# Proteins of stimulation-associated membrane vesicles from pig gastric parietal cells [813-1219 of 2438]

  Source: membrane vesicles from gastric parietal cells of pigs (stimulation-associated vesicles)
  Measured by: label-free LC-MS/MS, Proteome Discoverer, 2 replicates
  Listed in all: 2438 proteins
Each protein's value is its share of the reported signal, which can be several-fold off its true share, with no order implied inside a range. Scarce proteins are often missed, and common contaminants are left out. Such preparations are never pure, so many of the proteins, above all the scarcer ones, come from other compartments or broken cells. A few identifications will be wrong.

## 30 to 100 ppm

| Gene name | Description |
| --- | --- |
| A0A287ARG2 | UBC core domain-containing protein |
| A0A5G2QYS5 | Glutathione S-transferase |
| A0A8W4FHP1 | CD99 antigen |
| A4GALT | Lactosylceramide 4-alpha-galactosyltransferase |
| ABCB8 | Mitochondrial potassium channel ATP-binding subunit |
| ABCD3 | ATP-binding cassette sub-family D member 3 |
| ABHD14A | Protein ABHD14A |
| ABHD16A | Phosphatidylserine lipase ABHD16A |
| ABHD17A | palmitoyl-protein hydrolase |
| ABI2 | Abl interactor 2 |
| ACTBL2 | Actin beta like 2 |
| ADAM9 | ADAM metallopeptidase domain 9 |
| ADCY6 | Adenylate cyclase type 6 |
| AFG3L2 | AFG3 like matrix AAA peptidase subunit 2 |
| AGPAT2 | 1-acyl-sn-glycerol-3-phosphate acyltransferase |
| AGPAT5 | 1-acylglycerol-3-phosphate O-acyltransferase 5 |
| AK1 | Adenylate kinase isoenzyme 1 |
| AK3 | GTP:AMP phosphotransferase AK3, mitochondrial |
| AKAP7 | A-kinase anchoring protein 7 |
| AKR1B1 | Aldo-keto reductase family 1 member B1 |
| ALDH7A1 | Alpha-aminoadipic semialdehyde dehydrogenase |
| ANPEP | Aminopeptidase |
| AP1S1 | AP complex subunit sigma |
| AP2A1 | AP-2 complex subunit alpha |
| AP2A2 | AP-2 complex subunit alpha |
| AP2B1 | AP complex subunit beta |
| AP2M1 | AP-2 complex subunit mu |
| APOE | Apolipoprotein E |
| APOOL | MICOS complex subunit |
| APPL2 | DCC-interacting protein 13-beta |
| ARFIP1 | ADP ribosylation factor interacting protein 1 |
| ARL6IP5 | PRA1 family protein 3 |
| ARMC10 | Armadillo repeat containing 10 |
| ARPC1A | Actin-related protein 2/3 complex subunit |
| ARPC1B | Actin-related protein 2/3 complex subunit |
| ARPC5 | Actin-related protein 2/3 complex subunit 5 |
| ATAD1 | Outer mitochondrial transmembrane helix translocase |
| ATL3 | Atlastin GTPase 3 |
| ATP11C | Phospholipid-transporting ATPase |
| ATP1A2 | Sodium/potassium-transporting ATPase subunit alpha-2 |
| ATP1B3 | Sodium/potassium-transporting ATPase subunit beta |
| ATP5F1D | ATP synthase F(1) complex subunit delta, mitochondrial |
| ATP6V1A | V-type proton ATPase catalytic subunit A |
| ATP7B | P-type Cu(+) transporter |
| ATP8A1 | Phospholipid-transporting ATPase |
| B4GAT1 | Beta-1,4-glucuronyltransferase 1 |
| BAIAP2 | BAR/IMD domain-containing adapter protein 2 |
| BDH2 | Dehydrogenase/reductase SDR family member 6 |
| BET1L | BET1-like protein |
| BPIFB1 | BPI fold containing family B member 1 |
| C2H5orf15 | Chromosome 2 C5orf15 homolog |
| C9H1orf116 | Chromosome 9 C1orf116 homolog |
| CAB39 | Calcium-binding protein 39 |
| CAPN1 | Calpain-1 catalytic subunit |
| CAPNS1 | Calpain small subunit 1 |
| CAPZA1 | F-actin-capping protein subunit alpha |
| CASP6 | Caspase-6 |
| CAVIN1 | Caveolae associated protein 1 |
| CCDC170 | Coiled-coil domain containing 170 |
| CCKAR | Cholecystokinin receptor type A |
| CCNY | Cyclin Y |
| CCT2 | T-complex protein 1 subunit beta |
| CCT3 | T-complex protein 1 subunit gamma |
| CCT5 | T-complex protein 1 subunit epsilon |
| CCT6A | Chaperonin containing TCP1 subunit 6A |
| CD276 | CD276 antigen |
| CD58 | CD58 molecule |
| CDC37 | Hsp90 co-chaperone Cdc37 |
| CDIPT | CDP-diacylglycerol--inositol 3-phosphatidyltransferase |
| CFAP58 | Cilia-and flagella-associated protein 58 |
| CHMP6 | Charged multivesicular body protein 6 |
| CHPT1 | Cholinephosphotransferase 1 |
| CHST4 | Sulfotransferase |
| CLIC4 | Chloride intracellular channel protein |
| CLTA | Clathrin light chain |
| CLTB | Clathrin light chain |
| CMTM6 | CKLF like MARVEL transmembrane domain containing 6 |
| CNDP2 | Cytosolic non-specific dipeptidase |
| CNNM3 | Metal transporter |
| COA3 | Cytochrome c oxidase assembly factor 3 |
| COL14A1 | Collagen alpha-1(XIV) chain |
| COX17 | Cytochrome c oxidase copper chaperone |
| CPNE1 | Copine-1 |
| CPT1B | Carnitine O-palmitoyltransferase 1, muscle isoform |
| CSNK1G3 | non-specific serine/threonine protein kinase |
| CTDSP1 | protein-serine/threonine phosphatase |
| CUL3 | Cullin-3 |
| CYBRD1 | Plasma membrane ascorbate-dependent reductase CYBRD1 |
| CYFIP2 | Cytoplasmic FMR1-interacting protein |
| CYP2C49 | unspecific monooxygenase |
| DCN | Decorin |
| DDX1 | ATP-dependent RNA helicase |
| DDX17 | RNA helicase |
| DHRS11 | Dehydrogenase/reductase SDR family member 11 |
| DIPK2A | Divergent protein kinase domain 2A |
| DLST | Dihydrolipoyllysine-residue succinyltransferase component of 2-oxoglutarate dehydrogenase complex, mitochondrial |
| DMD | Dystrophin |
| DNASE1 | Deoxyribonuclease |
| DPYSL2 | Dihydropyrimidinase-related protein 2 |
| DYSF | Dysferlin |
| EEF1B2 | Elongation factor 1-beta |
| EFNB1 | Ephrin-B1 |
| EML2 | EMAP like 2 |
| ENPP4 | bis(5'-adenosyl)-triphosphatase |
| ENTPD6 | nucleoside diphosphate phosphatase |
| EPHB3 | Ephrin type-B receptor 3 |
| ERBB2 | Receptor protein-tyrosine kinase |
| ERLIN2 | Erlin |
| ESD | S-formylglutathione hydrolase |
| ESYT2 | Extended synaptotagmin-2 |
| ETFDH | Electron transfer flavoprotein-ubiquinone oxidoreductase |
| F2 | Prothrombin |
| F3 | Tissue factor |
| FABP5 | Fatty acid binding protein 5 |
| FAM162A | Protein FAM162A |
| FAM18B1 | Golgi apparatus membrane protein TVP23 homolog |
| FAM20C | Extracellular serine/threonine protein kinase FAM20C isoform X1 |
| FAM3A | FAM3 metabolism regulating signaling molecule A |
| FASN | Fatty acid synthase |
| FBLN1 | Fibulin-1 |
| FCER1G | High affinity immunoglobulin epsilon receptor subunit gamma |
| FCGR3A | Low affinity immunoglobulin gamma Fc region receptor III-A |
| FCGRT | IgG receptor FcRn large subunit p51 |
| FER1L6 | Fer-1 like family member 6 |
| FGB | Fibrinogen beta chain |
| FIS1 | Mitochondrial fission 1 protein |
| FKBP4 | peptidylprolyl isomerase |
| FKRP | Ribitol-5-phosphate transferase |
| FOLR2 | Folate receptor 2 (fetal) |
| FRK | Tyrosine-protein kinase |
| G6PD | Glucose-6-phosphate 1-dehydrogenase |
| GALM | Galactose mutarotase |
| GALNT6 | Polypeptide N-acetylgalactosaminyltransferase |
| GANAB | Neutral alpha-glucosidase AB |
| GC | Vitamin D-binding protein |
| GCNT2 | Glucosaminyl (N-acetyl) transferase 2 (I blood group) |
| GHRL | Appetite-regulating hormone |
| GKN3 | Gastrokine-3 |
| GLO1 | Lactoylglutathione lyase |
| GLRX | Glutaredoxin-1 |
| GNG2 | Guanine nucleotide-binding protein subunit gamma |
| GPC1 | Glypican-1 |
| GPR39 | G-protein coupled receptor 39 |
| GPRIN3 | GPRIN family member 3 |
| GRB2 | Growth factor receptor-bound protein 2 |
| GYS1 | Glycogen [starch] synthase |
| H1-3 | Histone H2B |
| H2AX | Histone H2A |
| HADH | Hydroxyacyl-coenzyme A dehydrogenase, mitochondrial |
| HDLBP | Vigilin |
| HINT1 | Histidine triad nucleotide binding protein 1 |
| HIP1R | Huntingtin-interacting protein 1-related protein |
| HMOX2 | Heme oxygenase 1 |
| HNRNPD | Heterogeneous nuclear ribonucleoprotein D0 |
| HNRNPH1 | Heteroous nuclear ribonucleoprotein H1 |
| HPCAL1 | Hippocalcin-like protein 1 |
| HRG | Histidine-rich glycoprotein |
| HSD17B2 | Estradiol 17-beta-dehydrogenase 2 |
| HSPA1L | Heat shock 70 kDa protein 1-like |
| HSPA4 | Heat shock 70 kDa protein 4 |
| HSPA9 | Stress-70 protein, mitochondrial |
| HSPD1 | 60 kDa heat shock protein, mitochondrial |
| HTATIP2 | Protein HTATIP2 |
| HYCC1 | Hyccin |
| HYOU1 | Hypoxia up-regulated protein 1 |
| IGFBP5 | Insulin-like growth factor-binding protein 5 |
| ILVBL | 2-hydroxyacyl-CoA lyase 2 |
| INPP5A | inositol-polyphosphate 5-phosphatase |
| IST1 | IST1 homolog |
| ITGB5 | Integrin beta |
| ITM2B | Integral membrane protein 2 |
| JCHAIN | Joining chain of multimeric IgA and IgM |
| JTB | Protein JTB |
| KDELR1 | ER lumen protein-retaining receptor |
| KHSRP | Far upstream element-binding protein 2 |
| KIF5B | Kinesin-like protein |
| KPNB1 | Importin subunit beta-1 |
| LARS1 | Leucine--tRNA ligase, cytoplasmic |
| LGALS3 | Galectin |
| LMBRD2 | LMBR1 domain containing 2 |
| LOC100525572 | Ig-like domain-containing protein |
| LOC106504545 | Serpin domain-containing protein |
| LOC110261008 | 17beta-estradiol 17-dehydrogenase |
| LPP | Zyxin |
| LUM | Lumican |
| LYPLA1 | Acyl-protein thioesterase 1 |
| MAN1A1 | alpha-1,2-Mannosidase |
| MANF | Mesencephalic astrocyte derived neurotrophic factor |
| MARCKS | Myristoylated alanine-rich C-kinase substrate |
| MARVELD2 | MARVEL domain containing 2 |
| MCAM | Cell surface glycoprotein MUC18 |
| MCU | Calcium uniporter protein |
| MFSD5 | Molybdate-anion transporter |
| MFSD6 | Major facilitator superfamily domain-containing protein 6 |
| MGRN1 | E3 ubiquitin-protein ligase |
| MGST3 | Glutathione S-transferase 3, mitochondrial |
| MIA3 | Transport and Golgi organization protein 1 homolog |
| MOGS | Mannosyl-oligosaccharide glucosidase |
| MPDU1 | Mannose-P-dolichol utilization defect 1 protein |
| MPZL2 | Myelin protein zero like 2 |
| MVP | Major vault protein |
| MYH11 | Myosin-11 |
| MYL12A | Myosin light chain 12A |
| MYO1D | Unconventional myosin-Id |
| NAALADL2 | N-acetylated alpha-linked acidic dipeptidase like 2 |
| NANS | N-acetylneuraminate-9-phosphate synthase |
| NAXD | ATP-dependent (S)-NAD(P)H-hydrate dehydratase |
| NCL | Nucleolin |
| NCSTN | Nicastrin |
| NDUFA6 | NADH dehydrogenase [ubiquinone] 1 alpha subcomplex subunit 6 |
| NDUFB1 | NADH dehydrogenase [ubiquinone] 1 beta subcomplex subunit 1 |
| NDUFV1 | NADH dehydrogenase [ubiquinone] flavoprotein 1, mitochondrial |
| NECTIN2 | Nectin cell adhesion molecule 2 |
| NIBAN2 | Niban apoptosis regulator 2 |
| NPC1 | NPC intracellular cholesterol transporter 1 |
| NPM1 | Nucleophosmin |
| NQO1 | NAD(P)H dehydrogenase [quinone] 1 |
| NT5E | 5'-nucleotidase |
| NUCB2 | EF-hand domain-containing protein |
| OAS2 | 2'-5' oligoadenylate synthase |
| OTULINL | Inactive ubiquitin thioesterase FAM105A |
| P15980 | SLA class II histocompatibility antigen, DQ haplotype C alpha chain |
| P62802 | Histone H4 |
| PA2G4 | Proliferation-associated protein 2G4 |
| PAFAH1B3 | Platelet-activating factor acetylhydrolase IB subunit alpha1 |
| PALS1 | Protein PALS1 |
| PCBP2 | Poly(rC) binding protein 2 |
| PDIA6 | Protein disulfide-isomerase A6 |
| PDLIM5 | PDZ and LIM domain 5 |
| PECAM1 | Platelet endothelial cell adhesion molecule |
| PEPD | Xaa-Pro dipeptidase |
| PGD | 6-phosphogluconate dehydrogenase, decarboxylating |
| PGM2 | Phosphoglucomutase 2 |
| PGM3 | Phosphoacetylglucosamine mutase |
| PIP4P1 | Phosphatidylinositol-4,5-bisphosphate 4-phosphatase |
| PKP2 | Plakophilin-2 |
| PKP4 | Plakophilin 4 |
| PLG | Plasminogen |
| PLGRKT | Plasminogen receptor with a C-terminal lysine |
| PLPP3 | Phospholipid phosphatase 3 |
| PLSCR3 | Phospholipid scramblase |
| PPA1 | inorganic diphosphatase |
| PPID | Peptidyl-prolyl cis-trans isomerase D |
| PPP1CB | Serine/threonine-protein phosphatase |
| PRDX3 | Thioredoxin-dependent peroxide reductase, mitochondrial |
| PRKAA1 | 5'-AMP-activated protein kinase catalytic subunit alpha-1 |
| PSAT1 | Phosphoserine aminotransferase |
| PSMA3 | Proteasome subunit alpha type |
| PSMA6 | Proteasome subunit alpha type |
| PSMA7 | Proteasome subunit alpha type |
| PSMB1 | Proteasome subunit beta |
| PSMB6 | Proteasome subunit beta |
| PSMD2 | 26S proteasome non-ATPase regulatory subunit 2 |
| PTGES3 | Prostaglandin E synthase 3 |
| PTK7 | Inactive tyrosine-protein kinase 7 |
| PTMA | Prothymosin alpha |
| PTP4A1 | Protein tyrosine phosphatase 4A1 |
| PTRH2 | Peptidyl-tRNA hydrolase 2, mitochondrial |
| QDPR | Dihydropteridine reductase |
| QSOX1 | Sulfhydryl oxidase |
| RAB11FIP2 | Rab11 family-interacting protein 2 |
| RAB13 | Ras-related protein Rab-13 |
| RAB22A | RAB22A, member RAS oncogene family |
| RAB2B | RAB2B, member RAS onco family |
| RAB32 | Ras-related protein Rab |
| RAB43 | Ras-related protein Rab-43 |
| RAB4A | RAB4A, member RAS onco family |
| RAB4B | Ras-related protein Rab-4 |
| RAB8B | small monomeric GTPase |
| RACK1 | Small ribosomal subunit protein RACK1 |
| RARS1 | Arginine--tRNA ligase, cytoplasmic |
| RDH14 | Retinol dehydrogenase 14 |
| RFTN1 | Raftlin, lipid raft linker 1 |
| RHOF | RHOF |
| RHOT1 | Ras homolog gene family member T1 |
| RNF128 | Ring finger protein 128 |
| RNPEP | Aminopeptidase B |
| RP2 | Protein XRP2 |
| RPL13 | 60S ribosomal protein L13 |
| RPL19 | Large ribosomal subunit protein eL19 |
| RPL21 | Large ribosomal subunit protein eL21 |
| RPL26 | Ribosomal protein L26 |
| RPL28 | Large ribosomal subunit protein eL28 |
| RPL29 | Large ribosomal subunit protein eL29 |
| RPL30 | Large ribosomal subunit protein eL30 |
| RPL31 | Large ribosomal subunit protein eL31 |
| RPL35 | Large ribosomal subunit protein uL29 |
| RPL36AL | Ribosomal protein L36a like |
| RPL37A | Large ribosomal subunit protein eL43 |
| RPL38 | Large ribosomal subunit protein eL38 |
| RPL5 | Large ribosomal subunit protein uL18 |
| RPLP2 | Large ribosomal subunit protein P2 |
| RPS12 | Small ribosomal subunit protein eS12 |
| RPS13 | Small ribosomal subunit protein uS15 |
| RPS18 | Small ribosomal subunit protein uS13 |
| RPS23 | Small ribosomal subunit protein uS12 |
| RPS26 | 40S ribosomal protein S26 |
| RPS28 | Small ribosomal subunit protein eS28 |
| RPS5 | Small ribosomal subunit protein uS7 |
| RPS6 | 40S ribosomal protein S6 |
| RPS6KA1 | Ribosomal protein S6 kinase |
| RPSA | Small ribosomal subunit protein uS2 |
| RTCB | RNA-splicing ligase RtcB homolog |
| RUVBL1 | RuvB-like helicase |
| S100A11 | Protein S100 |
| S100A6 | Protein S100 |
| SAR1A | Small COPII coat GTPase SAR1A |
| SCAMP5 | Secretory carrier-associated membrane protein |
| SCCPDH | Saccharopine dehydrogenase-like oxidoreductase |
| SDF4 | 45 kDa calcium-binding protein |
| SEC11A | Signal peptidase complex catalytic subunit SEC11 |
| SEC11C | Signal peptidase complex catalytic subunit SEC11 |
| SEC24A | Protein transport protein Sec24A isoform 1 |
| SEC24D | SEC24 homolog D, COPII coat complex component |
| SEC61B | Protein transport protein Sec61 subunit beta |
| SEPTIN2 | Septin |
| SEPTIN8 | Septin 8 |
| SEPTIN9 | Septin 9 |
| SERINC5 | Serine incorporator 5 |
| SFPQ | Splicing factor proline and glutamine rich |
| SFT2D2 | Vesicle transport protein |
| SFT2D3 | Vesicle transport protein |
| SGCD | Sarcoglycan delta |
| SH3BGRL3 | SH3 domain-binding glutamic acid-rich-like protein |
| SLA-3 | Leucocyte antigen 3/1 (SLA-3/1) |
| SLC16A10 | Monocarboxylate transporter 10 |
| SLC25A10 | Mitochondrial dicarboxylate carrier |
| SLC2A12 | Solute carrier family 2, facilitated glucose transporter member 12 |
| SLC30A5 | Zinc transporter |
| SLC31A1 | High affinity copper uptake protein 1 |
| SLC33A1 | Acetyl-coenzyme A transporter 1 |
| SLC35E1 | Solute carrier family 35 member E1 |
| SLC39A14 | Metal cation symporter ZIP14 |
| SLC4A1 | Anion exchange protein |
| SLC7A5 | Large neutral amino acids transporter small subunit 1 |
| SLC9A2 | Sodium/hydrogen exchanger |
| SLC9A3 | Sodium/hydrogen exchanger |
| SLC9A4 | Sodium/hydrogen exchanger |
| SLK | non-specific serine/threonine protein kinase |
| SLMAP | Sarcolemmal membrane-associated protein |
| SNX2 | Sorting nexin-2 |
| SNX3 | Sorting nexin-3 |
| SNX6 | Sorting nexin |
| SOD1 | Superoxide dismutase [Cu-Zn] |
| SORD | Sorbitol dehydrogenase |
| SORT1 | Sortilin |
| SPCS1 | Signal peptidase complex subunit 1 |
| SPCS3 | Signal peptidase complex subunit 3 |
| SPRYD7 | SPRY domain-containing protein 7 |
| SPTLC1 | Serine palmitoyltransferase 1 |
| SQOR | Sulfide:quinone oxidoreductase, mitochondrial |
| SRM | Spermidine synthase |
| SSR3 | Translocon-associated protein subunit gamma |
| ST14 | matriptase |
| ST6GALNAC1 | alpha-N-acetylgalactosaminide alpha-2,6-sialyltransferase |
| STARD10 | START domain-containing protein 10 |
| STK24 | Serine/threonine-protein kinase 24 |
| SUSD2 | Sushi domain containing 2 |
| SYNCRIP | Synaptotagmin binding cytoplasmic RNA interacting protein |
| SYNGR1 | Synaptogyrin |
| SYNJ2BP | Synaptojanin-2-binding protein |
| SYS1 | Protein SYS1 homolog |
| SYTL4 | Synaptotagmin-like protein 4 |
| TALDO1 | Transaldolase |
| TARS1 | threonine--tRNA ligase |
| TBL2 | Transducin beta like 2 |
| TBXAS1 | Thromboxane-A synthase |
| TCN1 | Transcobalamin-1 |
| TECR | Very-long-chain enoyl-CoA reductase |
| TIMM8A | Mitochondrial import inner membrane translocase subunit |
| TMED6 | Transmembrane emp24 domain-containing protein 6 |
| TMEM109 | Transmembrane protein 109 |
| TMEM184A | Transmembrane protein 184A |
| TMEM33 | Transmembrane protein 33 |
| TMSB10 | Thymosin beta-10 |
| TPM1 | Tropomyosin alpha-4 chain |
| TSPAN14 | Tetraspanin 14 |
| TTC38 | Tetratricopeptide repeat protein 38 |
| TTC7A | Tetratricopeptide repeat protein 7A |
| TTC7B | Tetratricopeptide repeat protein 7B |
| UBE2L3 | E2 ubiquitin-conjugating enzyme |
| UBL3 | Ubiquitin-like protein |
| UBTD1 | Ubiquitin domain containing 1 |
| UGDH | UDP-glucose 6-dehydrogenase |
| UQCR10 | Complex III subunit 9 |
| USO1 | General vesicular transport factor p115 |
| VAMP2 | Vesicle associated membrane protein 2 |
| VAMP5 | Vesicle-associated membrane protein 5 |
| VAMP7 | Vesicle-associated membrane protein 7 |
| VKORC1 | vitamin-K-epoxide reductase (warfarin-sensitive) |
| VPS26A | VPS26, retromer complex component A |
| VPS4B | vesicle-fusing ATPase |
| VTA1 | Vacuolar protein sorting-associated protein VTA1 homolog |
| YIPF1 | Protein YIPF |
| YIPF6 | Protein YIPF |
| ZDHHC13 | Palmitoyltransferase |

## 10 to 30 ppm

| Symbol | Name |
| --- | --- |
| AARS1 | Alanine--tRNA ligase |
| BST1 | ADP-ribosyl cyclase/cyclic ADP-ribose hydrolase |
| C4A | Complement C4A (Rodgers blood group) |
| CAPZA2 | F-actin-capping protein subunit alpha |
| CLCN7 | Chloride channel protein |
| CP | Ceruloplasmin |
| DNAJA1 | DnaJ homolog subfamily A member 1 |
| DNAJA2 | DnaJ homolog subfamily A member 2 |
| ECE1 | Endothelin-converting enzyme 1 |
| TKFC | Triokinase/FMN cyclase |
| TMEM63B | Transmembrane protein 63B |